# Cytoskeleton-associated LIM domain protein (lima1a), Danio rerio

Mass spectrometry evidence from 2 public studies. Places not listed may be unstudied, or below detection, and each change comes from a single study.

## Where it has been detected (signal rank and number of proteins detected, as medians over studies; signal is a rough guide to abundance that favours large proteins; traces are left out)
• PAC2 cells	#1100 of 6400 (1 study)
• larval trunk	#2200 of 5700 (1 study)

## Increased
• day 28 (late stationary phase) vs day 4 (early exponential phase) — zebrafish PAC2 embryonic cell line cultured cells — 2.2x (n=3)
• day 18 (early stationary phase) vs day 7 (mid-exponential phase) — zebrafish PAC2 embryonic cell line cultured cells — 1.7x (n=3)